Title: Prr36 Proline rich 36, Mus musculus [E9PV26]

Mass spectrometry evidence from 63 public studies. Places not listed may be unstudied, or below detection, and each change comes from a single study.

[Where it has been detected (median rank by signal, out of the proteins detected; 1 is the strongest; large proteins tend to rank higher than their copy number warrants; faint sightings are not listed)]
* primary neurons; rank 970 of 9200 (1 study)
* embryonic cerebral cortex; rank 1200 of 6200 (2 studies, 690 to 1800)
* cortex; rank 1400 of 6700 (1 study)
* cortical cultures; rank 580 of 1100 (1 study)
* cortical neurons; rank 2100 of 6500 (4 studies, 1700 to 3400)
* neocortex; rank 2000 of 5100 (1 study)
* olfactory bulb; rank 1700 of 3600 (1 study)
* prefrontal cortex; rank 2500 of 6200 (3 studies, 1300 to 3200)
* hippocampal neurons; rank 2800 of 7300 (2 studies, 1700 to 3900)
* cultured hippocampal neurons; rank 2200 of 4400 (1 study)
* thalamus; rank 3200 of 8800 (1 study)
* hypothalamus; rank 2800 of 6300 (3 studies, 2300 to 3400)
* hippocampus; rank 2800 of 6200 (14 studies, middle half 2300 to 3500)
* cerebral cortex; rank 3200 of 7000 (5 studies, 1900 to 4700)
* brain; rank 2900 of 5800 (20 studies, middle half 2500 to 3500)
* dentate gyrus; rank 2600 of 4700 (1 study)
* retina; rank 3500 of 5800 (1 study)
* striatum; rank 3500 of 5100 (3 studies, 1900 to 4200)
* liver; rank 5700 of 11000 (1 study)
* kidney; rank 6000 of 11000 (1 study)

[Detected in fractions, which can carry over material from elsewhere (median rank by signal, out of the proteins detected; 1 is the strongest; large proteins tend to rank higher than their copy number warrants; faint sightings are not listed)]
* cortical neuron neurites, neurites; rank 1300 of 4500 (1 study)
* cerebral cortex, synaptoneurosomes; rank 2000 of 8600 (1 study)
* cerebral cortex, synaptosomes; rank 2100 of 8100 (1 study)

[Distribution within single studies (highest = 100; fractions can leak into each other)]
* brain 100, kidney 12, liver 11
* brain 100, liver 23, kidney 20

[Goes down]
* 4 weeks vs 1 week of age — brain of C57BL/6J mice — 2.8-fold (n=9)

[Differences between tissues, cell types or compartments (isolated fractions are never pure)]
* brain capillary fraction vs whole brain lysate — Mus musculus — 2.8-fold lower (n=4)
* kidney vs brain — Mus musculus — 8.5-fold lower (n=2)
* kidney vs brain — Mus musculus — 5-fold lower (n=2)
* liver vs brain — Mus musculus — 9.1-fold lower (n=2)
* liver vs brain — Mus musculus — 4.3-fold lower (n=2)

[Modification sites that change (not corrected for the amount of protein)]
* S147 phosphorylation (E9PV26): pilocarpine-induced status epilepticus vs mock treatment, both 4 h after, diazepam given to both — hippocampus of adult male C57BL/6N mice — 1.5-fold lower (n=4)
* S147 phosphorylation (E9PV26): pilocarpine-induced status epilepticus vs mock treatment, both 24 h after, diazepam given to both — hippocampus of adult male C57BL/6N mice — 1.8-fold lower (n=4)
* S209 phosphorylation (E9PV26): high KCl (56 mM, 5 min) vs low KCl (5.6 mM, 5 min) — cultured hippocampal neurons from mouse embryos (DIV21) — 1.4-fold lower (n=4)
* S258 phosphorylation (E9PV26): pilocarpine-induced status epilepticus vs mock treatment, both 24 h after, diazepam given to both — hippocampus of adult male C57BL/6N mice — 1.4-fold lower (n=4)